Glycine max 40S ribosomal protein S12 (LOC100786733) [I1KGU0]

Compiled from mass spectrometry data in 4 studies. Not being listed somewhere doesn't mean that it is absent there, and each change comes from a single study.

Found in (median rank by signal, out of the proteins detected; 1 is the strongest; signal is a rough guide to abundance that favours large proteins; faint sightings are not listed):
- tofu — #100 of 1300 (1 study)
- alternative protein food — #440 of 4300 (1 study)
- miso (microbial community with Glycine max) — #430 of 1200 (1 study)
- seed — #800 of 3500 (1 study)
- radicle — #1900 of 3100 (1 study)